Title: Oxysterol-binding protein (OSBPL3) in Sus scrofa [I3LUQ9]

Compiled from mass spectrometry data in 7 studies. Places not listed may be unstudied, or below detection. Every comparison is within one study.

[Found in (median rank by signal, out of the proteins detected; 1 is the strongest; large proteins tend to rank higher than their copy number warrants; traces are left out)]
  stomach fundus — #1300 of 2400 (1 study)
  anterior pituitary cells — #2600 of 6400 (1 study)
  lung — #2800 of 6100 (1 study)
  lung — #3100 of 4600 (1 study)
  pituitary gland — #4300 of 6400 (1 study)
  pancreatic ductal organoids — #5100 of 8300 (1 study)
  pancreas — #4800 of 6900 (1 study)